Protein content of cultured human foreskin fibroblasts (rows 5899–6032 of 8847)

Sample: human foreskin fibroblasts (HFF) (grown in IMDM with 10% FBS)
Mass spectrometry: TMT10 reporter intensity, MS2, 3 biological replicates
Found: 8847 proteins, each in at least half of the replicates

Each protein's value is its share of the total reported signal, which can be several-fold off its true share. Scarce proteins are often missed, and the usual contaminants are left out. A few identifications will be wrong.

{"rank": 5899, "gene name": "EAF1", "accession": "Q96JC9", "protein": "ELL-associated factor 1", "abundance (ppm)": 20}
{"rank": 5900, "gene name": "AFG1L", "accession": "Q8WV93", "protein": "AFG1-like ATPase", "abundance (ppm)": 20}
{"rank": 5901, "gene name": "PYGM", "accession": "P11217", "protein": "Glycogen phosphorylase, muscle form", "abundance (ppm)": 20}
{"rank": 5902, "gene name": "CUEDC2", "accession": "Q9H467", "protein": "CUE domain-containing protein 2", "abundance (ppm)": 20}
{"rank": 5903, "gene name": "PICK1", "accession": "Q9NRD5", "protein": "PRKCA-binding protein", "abundance (ppm)": 20}
{"rank": 5904, "gene name": "CYB5R4", "accession": "Q7L1T6", "protein": "Cytochrome b5 reductase 4", "abundance (ppm)": 20}
{"rank": 5905, "gene name": "VGF", "accession": "O15240", "protein": "Neurosecretory protein VGF", "abundance (ppm)": 20}
{"rank": 5906, "gene name": "ARPP19", "accession": "P56211", "protein": "cAMP-regulated phosphoprotein 19", "abundance (ppm)": 20}
{"rank": 5907, "gene name": "SPRY4", "accession": "Q9C004", "protein": "Protein sprouty homolog 4", "abundance (ppm)": 20}
{"rank": 5908, "gene name": "TAF9B", "accession": "Q9HBM6", "protein": "Transcription initiation factor TFIID subunit 9B", "abundance (ppm)": 20}
{"rank": 5909, "gene name": "TYW1/TYW1B", "accession": "Q9NV66", "protein": "S-adenosyl-L-methionine-dependent tRNA 4-demethylwyosine synthase TYW1", "abundance (ppm)": 20}
{"rank": 5910, "gene name": "UBP1", "accession": "Q9NZI7", "protein": "Upstream-binding protein 1", "abundance (ppm)": 20}
{"rank": 5911, "gene name": "COP1", "accession": "Q8NHY2", "protein": "E3 ubiquitin-protein ligase COP1", "abundance (ppm)": 20}
{"rank": 5912, "gene name": "ABRACL", "accession": "Q9P1F3", "protein": "Costars family protein ABRACL", "abundance (ppm)": 20}
{"rank": 5913, "gene name": "RTN4IP1", "accession": "Q8WWV3", "protein": "NAD(P)H oxidoreductase RTN4IP1, mitochondrial", "abundance (ppm)": 20}
{"rank": 5914, "gene name": "BLTP1", "accession": "Q2LD37", "protein": "Bridge-like lipid transfer protein family member 1", "abundance (ppm)": 20}
{"rank": 5915, "gene name": "VPS26C", "accession": "O14972", "protein": "Vacuolar protein sorting-associated protein 26C", "abundance (ppm)": 20}
{"rank": 5916, "gene name": "PTPRJ", "accession": "Q12913", "protein": "Receptor-type tyrosine-protein phosphatase eta", "abundance (ppm)": 20}
{"rank": 5917, "gene name": "CNOT7", "accession": "Q9UIV1", "protein": "CCR4-NOT transcription complex subunit 7", "abundance (ppm)": 20}
{"rank": 5918, "gene name": "FOSL1", "accession": "P15407", "protein": "Fos-related antigen 1", "abundance (ppm)": 20}
{"rank": 5919, "gene name": "FAM133B/FAM133A", "accession": "Q5BKY9", "protein": "Protein FAM133B", "abundance (ppm)": 20}
{"rank": 5920, "gene name": "PHKG2", "accession": "P15735", "protein": "Phosphorylase b kinase gamma catalytic chain, liver/testis isoform", "abundance (ppm)": 20}
{"rank": 5921, "gene name": "ELMO1", "accession": "Q92556", "protein": "Engulfment and cell motility protein 1", "abundance (ppm)": 20}
{"rank": 5922, "gene name": "STON2", "accession": "Q8WXE9", "protein": "Stonin-2", "abundance (ppm)": 20}
{"rank": 5923, "gene name": "ACTR6", "accession": "Q9GZN1", "protein": "Actin-related protein 6", "abundance (ppm)": 20}
{"rank": 5924, "gene name": "PPP2R5C", "accession": "Q13362", "protein": "Serine/threonine-protein phosphatase 2A 56 kDa regulatory subunit gamma isoform", "abundance (ppm)": 20}
{"rank": 5925, "gene name": "FZD8", "accession": "Q9H461", "protein": "Frizzled-8", "abundance (ppm)": 20}
{"rank": 5926, "gene name": "TBC1D22B", "accession": "Q9NU19", "protein": "TBC1 domain family member 22B", "abundance (ppm)": 20}
{"rank": 5927, "gene name": "PLEKHA8", "accession": "Q96JA3", "protein": "Pleckstrin homology domain-containing family A member 8", "abundance (ppm)": 20}
{"rank": 5928, "gene name": "THTPA", "accession": "Q9BU02", "protein": "Thiamine-triphosphatase", "abundance (ppm)": 20}
{"rank": 5929, "gene name": "TRIM14", "accession": "Q14142", "protein": "Tripartite motif-containing protein 14", "abundance (ppm)": 20}
{"rank": 5930, "gene name": "SCARB1", "accession": "Q8WTV0", "protein": "Scavenger receptor class B member 1", "abundance (ppm)": 20}
{"rank": 5931, "gene name": "KATNAL1", "accession": "Q9BW62", "protein": "Katanin p60 ATPase-containing subunit A-like 1", "abundance (ppm)": 20}
{"rank": 5932, "gene name": "THAP11", "accession": "Q96EK4", "protein": "THAP domain-containing protein 11", "abundance (ppm)": 20}
{"rank": 5933, "gene name": "ATP11B", "accession": "Q9Y2G3", "protein": "Phospholipid-transporting ATPase IF", "abundance (ppm)": 20}
{"rank": 5934, "gene name": "FERRY3", "accession": "Q9NQ89", "protein": "Ferry endosomal RAB5 effector complex subunit 3", "abundance (ppm)": 20}
{"rank": 5935, "gene name": "MTERF4", "accession": "Q7Z6M4", "protein": "Transcription termination factor 4, mitochondrial", "abundance (ppm)": 20}
{"rank": 5936, "gene name": "RNF220", "accession": "Q5VTB9", "protein": "E3 ubiquitin-protein ligase RNF220", "abundance (ppm)": 20}
{"rank": 5937, "gene name": "BOD1", "accession": "Q96IK1", "protein": "Biorientation of chromosomes in cell division protein 1", "abundance (ppm)": 20}
{"rank": 5938, "gene name": "PLCG2", "accession": "P16885", "protein": "1-phosphatidylinositol 4,5-bisphosphate phosphodiesterase gamma-2", "abundance (ppm)": 20}
{"rank": 5939, "gene name": "RAB2B", "accession": "Q8WUD1", "protein": "Ras-related protein Rab-2B", "abundance (ppm)": 20}
{"rank": 5940, "gene name": "ZNF554", "accession": "Q86TJ5", "protein": "Zinc finger protein 554", "abundance (ppm)": 20}
{"rank": 5941, "gene name": "CASP7", "accession": "P55210", "protein": "Caspase-7", "abundance (ppm)": 20}
{"rank": 5942, "gene name": "BRCA1", "accession": "P38398", "protein": "Breast cancer type 1 susceptibility protein", "abundance (ppm)": 20}
{"rank": 5943, "gene name": "RXRB", "accession": "P28702", "protein": "Retinoic acid receptor RXR-beta", "abundance (ppm)": 20}
{"rank": 5944, "gene name": "IMPA2", "accession": "O14732", "protein": "Inositol monophosphatase 2", "abundance (ppm)": 20}
{"rank": 5945, "gene name": "YBEY", "accession": "P58557", "protein": "Endoribonuclease YbeY", "abundance (ppm)": 20}
{"rank": 5946, "gene name": "WDR13", "accession": "Q9H1Z4", "protein": "WD repeat-containing protein 13", "abundance (ppm)": 20}
{"rank": 5947, "gene name": "CAB39L", "accession": "Q9H9S4", "protein": "Calcium-binding protein 39-like", "abundance (ppm)": 20}
{"rank": 5948, "gene name": "TDP2", "accession": "O95551", "protein": "Tyrosyl-DNA phosphodiesterase 2", "abundance (ppm)": 20}
{"rank": 5949, "gene name": "ADGRE5", "accession": "P48960", "protein": "Adhesion G protein-coupled receptor E5", "abundance (ppm)": 20}
{"rank": 5950, "gene name": "POU2F1", "accession": "P14859", "protein": "POU domain, class 2, transcription factor 1", "abundance (ppm)": 20}
{"rank": 5951, "gene name": "VKORC1L1", "accession": "A0A3B3ISV4", "protein": "vitamin-K-epoxide reductase (warfarin-sensitive)", "abundance (ppm)": 20}
{"rank": 5952, "gene name": "CEP112", "accession": "Q8N8E3", "protein": "Centrosomal protein of 112 kDa", "abundance (ppm)": 20}
{"rank": 5953, "gene name": "TSR3", "accession": "Q9UJK0", "protein": "18S rRNA aminocarboxypropyltransferase", "abundance (ppm)": 20}
{"rank": 5954, "gene name": "LYSMD1", "accession": "Q96S90", "protein": "LysM and putative peptidoglycan-binding domain-containing protein 1", "abundance (ppm)": 20}
{"rank": 5955, "gene name": "PLEKHA1", "accession": "Q9HB21", "protein": "Pleckstrin homology domain-containing family A member 1", "abundance (ppm)": 20}
{"rank": 5956, "gene name": "PLXNA3", "accession": "P51805", "protein": "Plexin-A3", "abundance (ppm)": 20}
{"rank": 5957, "gene name": "SLC4A4", "accession": "Q9Y6R1", "protein": "Electrogenic sodium bicarbonate cotransporter 1", "abundance (ppm)": 20}
{"rank": 5958, "gene name": "SSNA1", "accession": "O43805", "protein": "Microtubule nucleation factor SSNA1", "abundance (ppm)": 20}
{"rank": 5959, "gene name": "PFKFB3", "accession": "Q16875", "protein": "6-phosphofructo-2-kinase/fructose-2,6-bisphosphatase 3", "abundance (ppm)": 20}
{"rank": 5960, "gene name": "BRMS1L", "accession": "Q5PSV4", "protein": "Breast cancer metastasis-suppressor 1-like protein", "abundance (ppm)": 20}
{"rank": 5961, "gene name": "ECSIT", "accession": "Q9BQ95", "protein": "Evolutionarily conserved signaling intermediate in Toll pathway, mitochondrial", "abundance (ppm)": 20}
{"rank": 5962, "gene name": "TAF10", "accession": "Q12962", "protein": "Transcription initiation factor TFIID subunit 10", "abundance (ppm)": 20}
{"rank": 5963, "gene name": "FAAP100", "accession": "Q0VG06", "protein": "Fanconi anemia core complex-associated protein 100", "abundance (ppm)": 20}
{"rank": 5964, "gene name": "MRPL28", "accession": "Q13084", "protein": "Large ribosomal subunit protein bL28m", "abundance (ppm)": 20}
{"rank": 5965, "gene name": "ZMYM1", "accession": "Q5SVZ6", "protein": "Zinc finger MYM-type protein 1", "abundance (ppm)": 20}
{"rank": 5966, "gene name": "POLR2F", "accession": "P61218", "protein": "DNA-directed RNA polymerases I, II, and III subunit RPABC2", "abundance (ppm)": 20}
{"rank": 5967, "gene name": "BRPF1", "accession": "P55201", "protein": "Peregrin", "abundance (ppm)": 20}
{"rank": 5968, "gene name": "SLC43A2", "accession": "Q8N370", "protein": "Large neutral amino acids transporter small subunit 4", "abundance (ppm)": 20}
{"rank": 5969, "gene name": "GALC", "accession": "P54803", "protein": "Galactocerebrosidase", "abundance (ppm)": 20}
{"rank": 5970, "gene name": "RBM33", "accession": "Q96EV2", "protein": "RNA-binding protein 33", "abundance (ppm)": 20}
{"rank": 5971, "gene name": "SGPP1", "accession": "Q9BX95", "protein": "Sphingosine-1-phosphate phosphatase 1", "abundance (ppm)": 20}
{"rank": 5972, "gene name": "SBF2", "accession": "Q86WG5", "protein": "Myotubularin-related protein 13", "abundance (ppm)": 20}
{"rank": 5973, "gene name": "PTK2B", "accession": "Q14289", "protein": "Protein-tyrosine kinase 2-beta", "abundance (ppm)": 20}
{"rank": 5974, "gene name": "SLC41A3", "accession": "Q96GZ6", "protein": "Solute carrier family 41 member 3", "abundance (ppm)": 20}
{"rank": 5975, "gene name": "SVBP", "accession": "Q8N300", "protein": "Small vasohibin-binding protein", "abundance (ppm)": 20}
{"rank": 5976, "gene name": "NBR1", "accession": "Q14596", "protein": "Next to BRCA1 gene 1 protein", "abundance (ppm)": 20}
{"rank": 5977, "gene name": "RAB3D", "accession": "O95716", "protein": "Ras-related protein Rab-3D", "abundance (ppm)": 20}
{"rank": 5978, "gene name": "DGKZ", "accession": "Q13574", "protein": "Diacylglycerol kinase zeta", "abundance (ppm)": 20}
{"rank": 5979, "gene name": "BLOC1S1", "accession": "P78537", "protein": "Biogenesis of lysosome-related organelles complex 1 subunit 1", "abundance (ppm)": 20}
{"rank": 5980, "gene name": "SMURF2", "accession": "Q9HAU4", "protein": "E3 ubiquitin-protein ligase SMURF2", "abundance (ppm)": 20}
{"rank": 5981, "gene name": "RTTN", "accession": "Q86VV8", "protein": "Rotatin", "abundance (ppm)": 20}
{"rank": 5982, "gene name": "SZT2", "accession": "Q5T011", "protein": "KICSTOR complex protein SZT2", "abundance (ppm)": 20}
{"rank": 5983, "gene name": "TM7SF3", "accession": "Q9NS93", "protein": "Transmembrane 7 superfamily member 3", "abundance (ppm)": 20}
{"rank": 5984, "gene name": "NCAPH2", "accession": "Q6IBW4", "protein": "Condensin-2 complex subunit H2", "abundance (ppm)": 20}
{"rank": 5985, "gene name": "NHSL1", "accession": "Q5SYE7", "protein": "NHS-like protein 1", "abundance (ppm)": 20}
{"rank": 5986, "gene name": "TBC1D8B", "accession": "Q0IIM8", "protein": "TBC1 domain family member 8B", "abundance (ppm)": 20}
{"rank": 5987, "gene name": "EDEM3", "accession": "Q9BZQ6", "protein": "ER degradation-enhancing alpha-mannosidase-like protein 3", "abundance (ppm)": 19}
{"rank": 5988, "gene name": "LCMT2", "accession": "O60294", "protein": "tRNA wybutosine-synthesizing protein 4", "abundance (ppm)": 19}
{"rank": 5989, "gene name": "SEPTIN6", "accession": "Q14141", "protein": "Septin-6", "abundance (ppm)": 19}
{"rank": 5990, "gene name": "NPHP3", "accession": "Q7Z494", "protein": "Nephrocystin-3", "abundance (ppm)": 19}
{"rank": 5991, "gene name": "APBB2", "accession": "Q92870", "protein": "Amyloid beta precursor protein binding family B member 2", "abundance (ppm)": 19}
{"rank": 5992, "gene name": "RPUSD4", "accession": "Q96CM3", "protein": "Pseudouridylate synthase RPUSD4, mitochondrial", "abundance (ppm)": 19}
{"rank": 5993, "gene name": "MLST8", "accession": "Q9BVC4", "protein": "Target of rapamycin complex subunit LST8", "abundance (ppm)": 19}
{"rank": 5994, "gene name": "EVI5", "accession": "O60447", "protein": "Ecotropic viral integration site 5 protein homolog", "abundance (ppm)": 19}
{"rank": 5995, "gene name": "AKAP10", "accession": "O43572", "protein": "A-kinase anchor protein 10, mitochondrial", "abundance (ppm)": 19}
{"rank": 5996, "gene name": "VPS37C", "accession": "A5D8V6", "protein": "Vacuolar protein sorting-associated protein 37C", "abundance (ppm)": 19}
{"rank": 5997, "gene name": "ITGA7", "accession": "Q13683", "protein": "Integrin alpha-7", "abundance (ppm)": 19}
{"rank": 5998, "gene name": "ANXA9", "accession": "O76027", "protein": "Annexin A9", "abundance (ppm)": 19}
{"rank": 5999, "gene name": "PTTG1IP", "accession": "P53801", "protein": "Pituitary tumor-transforming gene 1 protein-interacting protein", "abundance (ppm)": 19}
{"rank": 6000, "gene name": "BOLA1", "accession": "Q9Y3E2", "protein": "BolA-like protein 1", "abundance (ppm)": 19}
{"rank": 6001, "gene name": "PCNX3", "accession": "Q9H6A9", "protein": "Pecanex-like protein 3", "abundance (ppm)": 19}
{"rank": 6002, "gene name": "ZFHX3", "accession": "Q15911", "protein": "Zinc finger homeobox protein 3", "abundance (ppm)": 19}
{"rank": 6003, "gene name": "HDHD3", "accession": "Q9BSH5", "protein": "Haloacid dehalogenase-like hydrolase domain-containing protein 3", "abundance (ppm)": 19}
{"rank": 6004, "gene name": "DPAGT1", "accession": "Q9H3H5", "protein": "UDP-N-acetylglucosamine--dolichyl-phosphate N-acetylglucosaminephosphotransferase", "abundance (ppm)": 19}
{"rank": 6005, "gene name": "TOM1L1", "accession": "O75674", "protein": "TOM1-like protein 1", "abundance (ppm)": 19}
{"rank": 6006, "gene name": "MEAF6", "accession": "Q9HAF1", "protein": "Chromatin modification-related protein MEAF6", "abundance (ppm)": 19}
{"rank": 6007, "gene name": "PLAT", "accession": "P00750", "protein": "Tissue-type plasminogen activator", "abundance (ppm)": 19}
{"rank": 6008, "gene name": "ATP9A", "accession": "O75110", "protein": "Probable phospholipid-transporting ATPase IIA", "abundance (ppm)": 19}
{"rank": 6009, "gene name": "C1orf52", "accession": "Q8N6N3", "protein": "UPF0690 protein C1orf52", "abundance (ppm)": 19}
{"rank": 6010, "gene name": "PLEKHF2", "accession": "Q9H8W4", "protein": "Pleckstrin homology domain-containing family F member 2", "abundance (ppm)": 19}
{"rank": 6011, "gene name": "CD74", "accession": "P04233", "protein": "HLA class II histocompatibility antigen gamma chain", "abundance (ppm)": 19}
{"rank": 6012, "gene name": "ZNHIT3", "accession": "Q15649", "protein": "Zinc finger HIT domain-containing protein 3", "abundance (ppm)": 19}
{"rank": 6013, "gene name": "PKMYT1", "accession": "Q99640", "protein": "Membrane-associated tyrosine- and threonine-specific cdc2-inhibitory kinase", "abundance (ppm)": 19}
{"rank": 6014, "gene name": "ZFAND5", "accession": "O76080", "protein": "AN1-type zinc finger protein 5", "abundance (ppm)": 19}
{"rank": 6015, "gene name": "CCNL1", "accession": "Q9UK58", "protein": "Cyclin-L1", "abundance (ppm)": 19}
{"rank": 6016, "gene name": "PHF21A", "accession": "Q96BD5", "protein": "PHD finger protein 21A", "abundance (ppm)": 19}
{"rank": 6017, "gene name": "JMY", "accession": "Q8N9B5", "protein": "Junction-mediating and -regulatory protein", "abundance (ppm)": 19}
{"rank": 6018, "gene name": "CLCN5", "accession": "P51795", "protein": "H(+)/Cl(-) exchange transporter 5", "abundance (ppm)": 19}
{"rank": 6019, "gene name": "KCTD5", "accession": "Q9NXV2", "protein": "BTB/POZ domain-containing protein KCTD5", "abundance (ppm)": 19}
{"rank": 6020, "gene name": "SEMA3A", "accession": "Q14563", "protein": "Semaphorin-3A", "abundance (ppm)": 19}
{"rank": 6021, "gene name": "PROSER1", "accession": "Q86XN7", "protein": "Proline and serine-rich protein 1", "abundance (ppm)": 19}
{"rank": 6022, "gene name": "DDHD2", "accession": "O94830", "protein": "Triacylglycerol hydrolase DDHD2", "abundance (ppm)": 19}
{"rank": 6023, "gene name": "ID1", "accession": "P41134", "protein": "DNA-binding protein inhibitor ID-1", "abundance (ppm)": 19}
{"rank": 6024, "gene name": "FPGT", "accession": "O14772", "protein": "Fucose-1-phosphate guanylyltransferase", "abundance (ppm)": 19}
{"rank": 6025, "gene name": "LZTS2", "accession": "Q9BRK4", "protein": "Leucine zipper putative tumor suppressor 2", "abundance (ppm)": 19}
{"rank": 6026, "gene name": "COX19", "accession": "Q49B96", "protein": "Cytochrome c oxidase assembly protein COX19", "abundance (ppm)": 19}
{"rank": 6027, "gene name": "TIMM10", "accession": "P62072", "protein": "Mitochondrial import inner membrane translocase subunit Tim10", "abundance (ppm)": 19}
{"rank": 6028, "gene name": "SUPT4H1", "accession": "P63272", "protein": "Transcription elongation factor SPT4", "abundance (ppm)": 19}
{"rank": 6029, "gene name": "NGDN", "accession": "Q8NEJ9", "protein": "Neuroguidin", "abundance (ppm)": 19}
{"rank": 6030, "gene name": "PHC2", "accession": "Q8IXK0", "protein": "Polyhomeotic-like protein 2", "abundance (ppm)": 19}
{"rank": 6031, "gene name": "BLZF1", "accession": "Q9H2G9", "protein": "Golgin-45", "abundance (ppm)": 19}
{"rank": 6032, "gene name": "PGPEP1", "accession": "Q9NXJ5", "protein": "Pyroglutamyl-peptidase 1", "abundance (ppm)": 19}